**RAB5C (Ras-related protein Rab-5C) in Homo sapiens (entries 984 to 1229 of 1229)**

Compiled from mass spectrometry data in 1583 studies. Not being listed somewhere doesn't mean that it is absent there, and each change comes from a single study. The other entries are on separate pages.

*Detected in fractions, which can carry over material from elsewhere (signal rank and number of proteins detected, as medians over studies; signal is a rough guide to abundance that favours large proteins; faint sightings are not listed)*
* HEK293F cells, cytosol — rank 370 of 2900 (1 study)
* NCCIT cells, membranes — rank 400 of 3400 (1 study)
* HEK293T cells, extracellular vesicles — rank 330 of 2300 (4 studies, 180 to 370)
* regulatory T cells, extracellular vesicles — rank 200 of 840 (1 study)
* SH-SY5Y cells, mitochondria — rank 380 of 3000 (1 study)
* lung, soluble fraction — rank 330 of 2300 (1 study)
* blood serum, depleted of abundant proteins — rank 240 of 1200 (1 study)
* placental mesenchymal stromal cells, extracellular vesicles — rank 210 of 880 (1 study)
* Jurkat cells, extracellular vesicles — rank 460 of 4100 (2 studies, 350 to 560)
* CD4+ T cells, extracellular vesicles — rank 220 of 1000 (1 study)
* LNCaP cells, extracellular vesicles — rank 440 of 3800 (1 study)
* Brodmann area 39 cortex, sarkosyl-insoluble fraction — rank 250 of 1200 (1 study)
* kidney tubulointerstitium, extracellular matrix-enriched fraction — rank 280 of 1500 (1 study)
* HT-1197 cells, amyloid fraction — rank 280 of 1500 (1 study)
* natural killer cells, extracellular vesicles — rank 190 of 700 (1 study)
* brain white matter, myelin — rank 490 of 4600 (1 study)
* MIA PaCa-2 cells, soluble fraction — rank 330 of 2000 (1 study)
* aortic valve, extracellular vesicles — rank 220 of 900 (1 study)
* HEK293 cells, nucleoplasm — rank 470 of 4000 (1 study)
* carotid atherosclerotic plaque, extracellular vesicles — rank 230 of 980 (2 studies, 220 to 250)
* BJ fibroblasts, protein aggregates — rank 290 of 1500 (1 study)
* RL95-2 cells, extracellular vesicles — rank 290 of 1400 (1 study)
* HL-60 cells, nucleus — rank 330 of 1900 (1 study)
* MM.1S cells, cell surface — rank 410 of 2900 (1 study)
* MOLM-14 cells, extracellular vesicles — rank 410 of 2800 (1 study)
* HCT116 cells, mitochondria — rank 410 of 2700 (1 study)
* MIHA cells, extracellular vesicles — rank 330 of 1800 (1 study)
* HIPEC cells, extracellular vesicles (Homo sapiens with Human betaherpesvirus 5) — rank 380 of 2300 (1 study)
* MCF7 cells, extracellular vesicles — rank 250 of 940 (1 study)
* Ewing sarcoma xenograft tumors, plasma membrane (Homo sapiens with Mus musculus) — rank 340 of 1800 (1 study)
* blood plasma, extracellular vesicles — rank 370 of 2200 (4 studies, 260 to 540)
* BLaER1 cells, chromatin — rank 560 of 4800 (1 study)
* ascites, extracellular vesicles — rank 320 of 1600 (2 studies, 220 to 430)
* nasal epithelial cells, mucus — rank 510 of 4000 (1 study)
* Caco-2 cells, extracellular vesicles — rank 340 of 1700 (1 study)
* kidney organoids, cellular fraction — rank 550 of 4100 (1 study)
* fetal cortex cerebroids, cellular CHAPS-soluble fraction — rank 450 of 2700 (1 study)
* KE-37 cells, centrosomes — rank 480 of 3000 (1 study)
* bronchial epithelial cells, mucus — rank 550 of 4000 (1 study)
* naive pluripotent stem cells, chromatin — rank 650 of 5600 (1 study)
* pancreatic cancer cell lines, cell surface — rank 530 of 3600 (1 study)
* trophectoderm stem cells, nanovesicles — rank 400 of 2100 (1 study)
* cerebral cortex, sarkosyl-insoluble fraction — rank 390 of 1800 (1 study)
* adipocytes, extracellular vesicles — rank 280 of 920 (1 study)
* PANC-1 cells, extracellular vesicles — rank 460 of 2500 (1 study)
* HCT116 cells, nucleus — rank 590 of 4100 (2 studies, 550 to 630)
* DOK cells, migrasomes — rank 440 of 2300 (1 study)
* HCT116 cells, membranes — rank 520 of 3100 (2 studies, 510 to 530)
* fibroblasts, mitochondria — rank 450 of 2300 (1 study)
* RPE1 cells, DNA-protein cross-links — rank 440 of 2200 (1 study)
* N/TERT keratinocytes, cell surface — rank 500 of 2800 (1 study)
* kidney organoids, extracellular matrix — rank 560 of 3500 (1 study)
* iPSC-derived cardiac fibroblast matrix, decellularized extracellular matrix — rank 720 of 5700 (1 study)
* U2OS cells, mitochondria — rank 440 of 2100 (1 study)
* K562 cells, lysosomal insoluble fraction — rank 580 of 3600 (1 study)
* middle frontal gyrus, membranes — rank 400 of 1700 (1 study)
* MDA-MB-231 cells, cytosol — rank 640 of 4200 (1 study)
* MHCCLM3 cells, extracellular vesicles — rank 390 of 1500 (1 study)
* primary NK cells, extracellular vesicles — rank 430 of 1700 (1 study)
* frontal cortex, sarkosyl-insoluble fraction — rank 480 of 2100 (1 study)
* retinal pigment epithelium, mitochondria-enriched fraction — rank 680 of 4100 (1 study)
* LoVo cells, extracellular vesicles — rank 470 of 2000 (1 study)
* T128 cells, cell surface — rank 560 of 2800 (1 study)
* neutrophils, cytosol — rank 420 of 1500 (1 study)
* HCT116 cells, cytoplasm — rank 570 of 2700 (1 study)
* HepG2 cells, mitochondria — rank 450 of 1700 (1 study)
* pancreatic cancer cell lines, nucleus — rank 600 of 2800 (1 study)
* HEK293F cells, nucleus — rank 810 of 5100 (1 study)
* SW480 cells, culture medium — rank 800 of 5100 (1 study)
* LS1034 cells, culture medium — rank 850 of 5700 (1 study)
* engineered vascular tissue, ECM-enriched extract (guanidine) — rank 1000 of 7800 (1 study)
* PLB-985 cells, extracellular vesicles (Homo sapiens with Aspergillus fumigatus) — rank 440 of 1500 (1 study)
* BEAS-2B cells, nucleus — rank 690 of 3600 (1 study)
* breast fibroblasts, extracellular vesicles — rank 500 of 1900 (1 study)
* aorta, anion exchange late peak — rank 470 of 1700 (1 study)
* HEK293 cells, soluble fraction — rank 760 of 4300 (1 study)
* adipocytes, mitochondria — rank 520 of 2000 (1 study)
* engineered vascular tissue, soluble extract — rank 1100 of 8100 (1 study)
* aorta, heparin cation exchange peak — rank 530 of 1900 (1 study)
* liver, low-speed pellet — rank 740 of 3600 (1 study)
* K562 cells, mitochondria — rank 700 of 3100 (1 study)
* THP-1 cells, culture medium — rank 560 of 2000 (1 study)
* HEK293T cells, FUS droplets — rank 620 of 2400 (1 study)
* AMO-1 cells, cell surface — rank 670 of 2800 (2 studies, 430 to 920)
* brain microvascular endothelial cells, extracellular vesicles — rank 600 of 2200 (2 studies, 380 to 830)
* SU-DHL-5 cells, chromatin — rank 750 of 3400 (1 study)
* aorta, whole extract — rank 580 of 2000 (1 study)
* liver, microsomes — rank 810 of 3800 (1 study)
* KBM-7 cells, chromatin — rank 750 of 3200 (1 study)
* spinal cord, synaptoneurosomes — rank 990 of 5500 (1 study)
* L363 cells, cell surface — rank 750 of 3000 (1 study)
* K562 cells, NP-40-soluble fraction — rank 1000 of 5400 (1 study)
* metastatic melanoma tissue, extracellular vesicles — rank 1100 of 6000 (1 study)
* TOM-1 cells, cell surface — rank 670 of 2300 (1 study)
* cerebral cortex, microvessels — rank 1100 of 6100 (1 study)
* SUP-B15 cells, cell surface — rank 690 of 2300 (1 study)
* cerebral cortex, synaptoneurosomes — rank 1100 of 5400 (1 study)
* KG-1a cells, SMA-resistant membranes — rank 780 of 2700 (1 study)
* HUVEC, culture medium — rank 880 of 3100 (1 study)
* U2OS cells, nucleus — rank 870 of 3100 (1 study)
* fibroblasts, nucleus — rank 1300 of 6600 (1 study)
* fibroblasts, nucleus (Homo sapiens with Murine respirovirus) — rank 1300 of 6600 (1 study)
* Huh7 cells, cytoplasm — rank 1300 of 5700 (1 study)
* HBEC34-KT cells, culture medium — rank 1200 of 5000 (1 study)
* retina, RIPA buffer extract — rank 1200 of 4600 (1 study)
* foreskin fibroblasts, nucleus — rank 1200 of 4500 (1 study)
* angular gyrus, sarkosyl-insoluble fraction — rank 1700 of 7500 (1 study)

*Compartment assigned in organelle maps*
* plasma membrane — fibroblasts, U2OS cells, SGBS adipocytes, SGBS preadipocytes
* endoplasmic reticulum, including peroxisome (UniProt gives cell membrane and early endosome membrane) — HCC827 cells, NCI-H322 cells
* endoplasmic reticulum (UniProt gives cell membrane and early endosome membrane) — A549 cells

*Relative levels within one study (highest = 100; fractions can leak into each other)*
* biliary tract cancer cell lines 100, central nervous system cancer cell lines 76, skin cancer cell lines 71, upper aerodigestive tract cancer cell lines 68, down to prostate cancer cell lines 29
* SK-BR-3 cells 100, LCC2 cells 38, HCC1954 cells 36, MCF7 cells 29, down to HCC1187 cells 20
* T47D cells 100, HCC38 cells 71, HCC1419 cells 68, BT-20 cells 62, down to HCC1143 cells 41
* cortical neurons 100, neural progenitor cells 62, induced pluripotent stem cells 50
* foreskin fibroblasts 100, induced pluripotent stem cells 50, embryoid bodies 42
* HT-29 cells 100, RKO cells 60, induced pluripotent stem cells 49
* foreskin fibroblasts 100, embryonic stem cells 48, embryoid bodies 45
* foreskin fibroblasts 100, embryoid bodies 63, embryonic stem cells 48
* SUP-B15 cells cell surface 100, KOPN-8 cells cell surface 99, BV-173 cells cell surface 84, TOM-1 cells cell surface 80, down to RS4;11 cells cell surface 40
* THP-1 cells 100, MV4-11 cells 98, HL-60 cells 96, SKM-1 cells 92, down to RS4;11 cells 47
* SK-MEL-1 cells 100, G-361 cells 73, SK-MEL-3 cells 68, RPMI-7951 cells 42, down to A375 cells 34
* COR-L24 cells 100, SU.86.86 cells 80, TT cells 72, KYSE-270 cells 49
* foreskin fibroblasts 100, 2102Ep cells 49, embryonic stem cells 35
* HUVEC 100, iPSC-derived endothelial cells 81, induced pluripotent stem cells 20
* fractions of trophectoderm stem cells: extracellular vesicles 100, nanovesicles 30, whole 23
* vertebra 100, skull 78, pelvis 47
* A431 cells 100, SK-MEL-2 cells 86, NCI-H2030 cells 82, MCF7 cells 66, down to Jurkat cells 43
* HPAC cells 100, AsPC-1 cells 83, Panc 10.05 cells 62, SW1990 cells 53, down to PANC-1 cells 36
* JHOC-5 cells 100, SK-OV-3 cells 88, ES-2 cells 65, IGROV1 cells 54, down to NIH:OVCAR-3 cells 23
* fractions of DiFi cells: extracellular vesicles 100, heavy extracellular vesicles 19
* fractions of HEK293T cells: REEP5-positive ER membrane vesicles 100, microsomes 41, whole 26
* fractions of HEK293T cells: SEC61b-positive ER membrane vesicles 100, microsomes 40, whole 19
* fractions of MDA-MB-231 cells: small extracellular vesicles 100, large extracellular vesicles 70, blebbisomes 55, motile vesicles 41

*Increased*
* engineered cardiac microtissues from human embryonic stem cell-derived cardiomyocytes and fibroblasts | hESC-macrophage engraftment vs no macrophages, day 3 | 1.6-fold (n=7)
* human cerebral organoids derived from stem cells | day 120 vs day 0 of differentiation | 1.4-fold (n=4)
* cortical neurons differentiated from human induced pluripotent stem cells vs neural progenitor cells differentiated from human induced pluripotent stem cells | neurons vs neural progenitor cells | 1.6-fold (n=6)
* 10-week cortical organoids differentiated from human induced pluripotent stem cells vs human induced pluripotent stem cells (UCLiOO017-A-1 line) | cortical organoids (IDMA medium) vs undifferentiated iPSCs | 4.1-fold (n=3)
* 10-week cortical organoids differentiated from human induced pluripotent stem cells vs human induced pluripotent stem cells (UCLiOO017-A-1 line) | cortical organoids (BrainPhys medium) vs undifferentiated iPSCs | 8.4-fold (n=3)
* patient-derived GNS166 glioma stem cells cultured as adherent neural stem cell cultures | 5 µM FRB44 vs untreated | 2.2-fold (n=4)
* patient-derived GNS166 glioma stem cells cultured as adherent neural stem cell cultures | 5 µM FRB56 vs untreated | 2.2-fold (n=4)
* human HEK293T cells | MG132 vs DMSO in complete medium | 1.9-fold (n=4)
* human HEK293T cells | MG132 vs DMSO in cysteine-free medium | 3-fold (n=4)
* human HEK293T cells | MLN4924 vs DMSO in cysteine-free medium | 2.1-fold (n=4)
* human HL-60 clone 15 cells | sodium butyrate (0.5 mM, 5 days) vs undifferentiated | 1.6-fold (n=4)
* human imBMEP-A immortalized bone marrow erythroid progenitor cells | day 7 vs day 0 of differentiation | 1.5-fold (n=8)
* induced hepatocytes differentiated from human iPSCs in culture vs human induced pluripotent stem cells | induced hepatocytes vs iPSCs, both control | 2.4-fold (n=5)
* human hiPSC-derived Ngn2-induced neurons vs human hiPSCs | Ngn2-induced neurons (18 days) vs hiPSCs | 3.1-fold (n=2)
* H9 human embryonic stem cells differentiating into induced neurons by NGN2 induction | day 8 vs day 0 of neuronal differentiation | 1.4-fold (n=2)
* H9 human embryonic stem cells differentiating into induced neurons by NGN2 induction | day 10 vs day 0 of neuronal differentiation | 1.6-fold (n=2)
* H9 human embryonic stem cells differentiating into induced neurons by NGN2 induction | day 12 vs day 0 of neuronal differentiation | 1.5-fold (n=2)
* human iPSC-derived NGN2-induced glial-free excitatory neurons (igNeurons) differentiated from iPSCs | 9 days of differentiation vs undifferentiated iPSCs | 1.9-fold (n=3)
* human iPSC-derived NGN2-induced glial-free excitatory neurons (igNeurons) differentiated from iPSCs | day 40 neurons vs undifferentiated iPSCs | 2.4-fold (n=3)
* human iPSC-derived cardiomyocytes | day 60 vs day 5 of maturation, cTnC D65A mutant | 1.7-fold (n=3)
* human iPSC-derived endothelial cells vs human induced pluripotent stem cells | iPSC-derived endothelial cells (day 21) vs undifferentiated iPSCs | 4-fold (n=3)
* human induced pluripotent stem cells differentiated into keratinocytes in culture | day 17 of differentiation vs day 0 | 2.4-fold (n=5)
* human KOLF2.1J iPSCs differentiated into neurons in culture | day 7 of neuronal differentiation vs undifferentiated iPSCs | 2.2-fold (n=5)
* human KOLF2.1J iPSCs differentiated into neurons in culture | day 10 of neuronal differentiation vs undifferentiated iPSCs | 2-fold (n=5)
* human KOLF2.1J iPSCs differentiated into neurons in culture | day 14 of neuronal differentiation vs undifferentiated iPSCs | 2.2-fold (n=5)
* human KOLF2.1J iPSCs differentiated into neurons in culture | day 21 of neuronal differentiation vs undifferentiated iPSCs | 2.3-fold (n=5)
* human KOLF2.1J iPSCs differentiated into neurons in culture | day 28 of neuronal differentiation vs undifferentiated iPSCs | 2.4-fold (n=5)
* human NGN3-inducible iPSC-derived neurons (NGN3m line) differentiated in culture | day 5 vs day 0 of doxycycline-induced NGN3 differentiation | 1.5-fold (n=3)
* human NGN3-inducible iPSC-derived neurons (NGN3m line) differentiated in culture | day 5 vs day 3 of doxycycline-induced NGN3 differentiation | 1.6-fold (n=3)
* human Ff-I01 iPSCs differentiated into hepatocyte-like cells in 2D culture | day 9 of differentiation vs day 0 iPSCs | 1.4-fold (n=3)
* human Ff-I01 iPSCs differentiated into hepatocyte-like cells in 2D culture | day 11 of differentiation vs day 0 iPSCs | 1.9-fold (n=3)
* human Ff-I01 iPSCs differentiated into hepatocyte-like cells in 2D culture | day 13 of differentiation vs day 0 iPSCs | 2.4-fold (n=3)
* lysosomes isolated by Lyso-IP from human K562 CRISPRi cells (total lysosomal extract) | ATP6V1E1 knockdown vs non-targeting control | 1.4-fold (n=3)
* formalin-fixed paraffin-embedded liver tissue from patients with hepatocellular carcinoma | lymphocyte-rich hepatocellular carcinoma vs adjacent normal tissue | 1.6-fold (n=13)
* human LUHMES cells differentiated towards neurons in culture | day 15 of differentiation vs day 0, wild type | 1.6-fold (n=3)
* human MDA-MB-231 breast cancer cells | palbociclib (7 days) vs DMSO, in serum-containing medium | 1.3-fold (n=2)
* human MDA-MB-231 breast cancer cells vs human MCF-10A breast epithelial cells | MDA-MB-231 triple-negative breast cancer cells vs non-tumorigenic MCF-10A cells | 1.7-fold (n=9)
* WHO grade I meningioma tumour tissue from patients | formalin-fixed paraffin-embedded vs fresh frozen preservation | 1.7-fold (n=8)
* iPSC-derived neural stem cells from human donors | 3D neurosphere culture vs 2D monolayer culture | 1.5-fold (n=5)
* human OE33 oesophageal adenocarcinoma cells | radioresistant OE33R vs parental radiosensitive OE33P | 1.5-fold (n=4)
* human ReNcell neural stem cells differentiated into neurons | day 8 vs day 0 of neuronal induction, 2D culture | 1.4-fold (n=2)
* human ReNcell neural stem cells differentiated into neurons | day 18 vs day 0 of neuronal induction, 2D culture | 1.7-fold (n=2)
* human ReNcell neural stem cells differentiated into neurons | day 8 vs day 0 of neuronal induction, 3D culture | 1.5-fold (n=2)
* human ReNcell neural stem cells differentiated into neurons | day 18 vs day 0 of neuronal induction, 3D culture | 1.8-fold (n=2)
* whole saliva of adults aged 55-64 years | periodontitis vs periodontally healthy | 6.4-fold (n=15)
* human SH-SY5Y neuroblastoma cells | retinoic acid in 10% FBS for 6 days vs undifferentiated | 1.5-fold (n=3)
* skin biopsies of human volunteers and psoriasis patients | psoriatic lesional skin vs healthy skin | 1.6-fold (n=5)
* full-thickness skin biopsies from leg wounds of healthy older adults | 7 days after wounding vs 1 day after wounding | 1.3-fold (n=14)
* human SUM159 breast cancer cells | MZ1-resistant vs parental | 1.8-fold (n=4)
* formalin-fixed paraffin-embedded testis biopsies from men with azoospermia | hypospermatogenesis vs obstructive azoospermia with normal spermatogenesis | 1.5-fold (n=9)
* formalin-fixed paraffin-embedded testis biopsies from men with azoospermia | Sertoli cell only syndrome vs obstructive azoospermia with normal spermatogenesis | 1.6-fold (n=9)
* human THP-1 cells | Semliki Forest virus infection vs mock | 1.8-fold (n=4)
* culture supernatant of human THP-1 cells | TNF plus cycloheximide (4 h) vs before treatment | 3-fold (n=4)
* culture supernatant of human THP-1 cells | TNF plus cycloheximide (24 h) vs before treatment | 1.6-fold (n=4)
* PMA-differentiated human THP-1 macrophages vs human THP-1 cells | PMA-differentiated M0 macrophages vs undifferentiated THP-1 monocytes | 1.9-fold (n=3)

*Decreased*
* migrasomes purified from human 786-O renal carcinoma cells | ITM2B knockdown vs control | 1.6-fold (n=3)
* human A375 melanoma cells | gemcitabine (20 nM, 24 h) vs untreated | 1.7-fold (n=3)
* primary B cells isolated from human peripheral blood and cultured | EBV infection (4 days) vs uninfected | 1.4-fold (n=3)
* primary B cells isolated from human peripheral blood and cultured | EBV infection (7 days) vs uninfected | 1.7-fold (n=3)
* primary B cells isolated from human peripheral blood and cultured | EBV infection (14 days) vs uninfected | 1.6-fold (n=3)
* human Calu-3 cells | SARS-CoV-2 infection (24 h) vs mock | 1.3-fold (n=3)
* human Daoy medulloblastoma cells | LIN28B siRNA vs non-targeting control siRNA | 1.9-fold (n=3)
* human neocortex-derived neuroepithelial stem cell cultures | 60 days of differentiation vs undifferentiated stem cells | 1.7-fold (n=3)
* hepatic progenitor cells (day 9 of differentiation) derived from human embryonic stem cells | HNF4A DNA-binding domain deletion vs wild type, at day 9 | 1.7-fold (n=4)
* immature hepatocytes (day 16 of differentiation) derived from human embryonic stem cells | HNF4A DNA-binding domain deletion vs wild type, at day 16 | 1.7-fold (n=4)
* human HT-29 colorectal adenocarcinoma cells | 25 µM mitragynine (24 h) vs DMSO vehicle | 1.9-fold (n=5)
* human induced pluripotent stem cells 201B7 vs human dermal fibroblasts HDF1388 in culture | iPSC 201B7 vs parental dermal fibroblasts | 3-fold (n=3)
* human K029A melanoma cells | chronic BRAF-inhibitor resistant vs parental, both DMSO-treated | 1.4-fold (n=3)
* immortalized human KM155C25 skeletal muscle satellite cells | differentiation day 3 (72 h) vs proliferating myoblasts (day -1) | 1.5-fold (n=3)
* immortalized human KM155C25 skeletal muscle satellite cells | differentiation day 4 (96 h) vs proliferating myoblasts (day -1) | 1.8-fold (n=3)
* in vitro polarized macrophages derived from blood monocytes of healthy donors | M1 polarization (LPS + IFN-gamma) vs M2 polarization (IL-4 + IL-13) | 1.7-fold (n=3)
* primary human myotubes differentiated in culture from skeletal muscle myoblasts in serum-free medium | day 10 vs day 1 of differentiation, with IGF1 | 1.6-fold (n=4)
* in vitro stimulated primary human T cells | chronic vs acute stimulation at day 6 | 1.8-fold (n=3)
* in vitro stimulated primary human T cells | chronic vs acute stimulation at day 8 | 2-fold (n=3)

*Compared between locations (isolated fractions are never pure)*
* Homo sapiens | embryonal carcinoma cells vs foreskin fibroblasts | 1.8-fold lower (n=3)
* Homo sapiens ascites | EV-rich SEC fraction vs bulk protein SEC fraction | 11-fold higher (n=12)
* extracellular vesicles isolated by density gradient from postmortem brain tissue of individuals with Alzheimer's disease | density fraction 4 (endo-lysosomal-enriched EVs) vs fraction 1 (plasma membrane-enriched EVs) | 1.8-fold lower (n=8)
* extracellular vesicles isolated by density gradient from postmortem brain tissue of individuals with Alzheimer's disease | density fraction 7 (mitochondria-enriched EVs) vs fraction 4 (endo-lysosomal-enriched EVs) | 2.3-fold lower (n=8)
* extracellular vesicles isolated by density gradient from postmortem brain tissue of individuals with Alzheimer's disease | density fraction 8 vs fraction 1 | 3-fold lower (n=5)
* archival FFPE triple-negative breast cancer tissue, laser-microdissected cellular neighborhoods | immune-enriched vs tumor-enriched cellular neighborhood | 2.4-fold higher (n=4)
* Homo sapiens cardiac progenitor cells extracellular vesicles | P1 subpopulation vs unfractionated bulk sEVs | 1.9-fold higher (n=4)
* Homo sapiens cultured cells | nucleus vs cytoplasm in mock-infected cells | 5.2-fold lower (n=4)
* Homo sapiens | cultured fibroblasts vs cultured keratinocytes | 2.8-fold lower (n=5)
* conditioned medium of human DiFi colorectal cancer cells | exomeres vs extracellular vesicle pellet, 2D culture | 18-fold lower (n=3)
* conditioned medium of human DiFi colorectal cancer cells | supermeres vs extracellular vesicle pellet, 2D culture | quantified only in EV pellet 2D (n=3)
* conditioned medium of human DiFi colorectal cancer cells grown in a 3D hollow-fiber bioreactor | non-vesicular fraction vs small EVs | quantified only in Small EVs (n=4)
* Homo sapiens | embryonic stem cells vs foreskin fibroblasts | 2.8-fold lower (n=3)
* Homo sapiens | fibroblasts vs embryonic stem cells | 2.2-fold higher (n=3)
* Homo sapiens | fibroblasts vs iPSCs | 2-fold higher (n=3)
* Homo sapiens | foreskin fibroblasts vs H9 embryonic stem cells | 2.1-fold higher (n=3)
* Homo sapiens | foreskin fibroblasts vs HS980 embryonic stem cells | 2.1-fold higher (n=3)
* Homo sapiens foreskin fibroblasts | nuclear vs cytoplasmic fraction, mock-infected | 2.9-fold lower (n=3)
* Homo sapiens HEK293F cells | nuclear fraction vs cytoplasmic fraction | 2.1-fold lower (n=4)
* human HEK293T cells expressing cleavable epitope-tagged SEC61b | microsomes vs cell lysate | 2-fold higher (n=3)
* Homo sapiens | HepG2 cells vs PH5CH hepatocytes | 1.8-fold higher (n=3)
* Homo sapiens | HT-29 cells vs iPSCs | 2.1-fold higher (n=3)
* Homo sapiens | HUVECs vs iPSCs | 4.7-fold higher (n=3)
* extracellular vesicles from conditioned medium of human Jurkat cells | 100,000 g pellet vs 10,000 g pellet | 1.7-fold higher (n=3)
* Homo sapiens | KURAMOCHI vs NIHOVCAR3 cells | 2-fold higher (n=6)
* Homo sapiens | low-density vs normal-density neutrophils, both after surgery | 1.7-fold lower (n=4)
* extracellular vesicles from human MDA-MB-231 breast cancer cells | MoVes vs small EVs | 2.3-fold lower (n=3)
* Homo sapiens | monocytes vs CD8+ T cells | 2.6-fold higher (n=4)
* serum-free conditioned medium of human MRC5 lung fibroblasts | extracellular vesicle fraction vs soluble factor fraction | 7-fold higher (n=5)
* Homo sapiens | skull vs pelvis | 1.6-fold higher (n=15)
* human SW480 colorectal cancer cells | small extracellular vesicles vs cell lysate | 3.6-fold higher (n=3)
* human SW480 colorectal cancer cells | large extracellular vesicles vs cell lysate | 2.9-fold higher (n=3)
* human SW620 colorectal cancer cells | small extracellular vesicles vs cell lysate | 3.8-fold higher (n=3)
* human SW620 colorectal cancer cells | large extracellular vesicles vs cell lysate | 3.7-fold higher (n=3)
* human SW620 colorectal cancer cells | small membrane-bound remnants vs cell lysate | 2-fold higher (n=3)
* Homo sapiens trophectoderm stem cells | extracellular vesicles vs whole cell lysate | 4.7-fold higher (n=6)

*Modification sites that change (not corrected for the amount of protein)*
* S124 phosphorylation (P51148): human RPE1 epithelial cells | DYRK1B-SFB overexpression (doxycycline, 36 h) vs DYRK1B control line | 1.4-fold higher (n=2)
* S124 phosphorylation (P51148): human RPE-1 retinal pigment epithelial cells | kinase-dead DYRK1A(K188R)-SFB vs wild-type DYRK1A-SFB overexpression | 1.9-fold lower (n=4)
* Y83 phosphotyrosine (P51148): orthotopic xenograft tumours of human HPAF-II pancreatic cancer cells in NSG mice | ETC-159 (56 h) vs vehicle | 6.1-fold higher (n=5)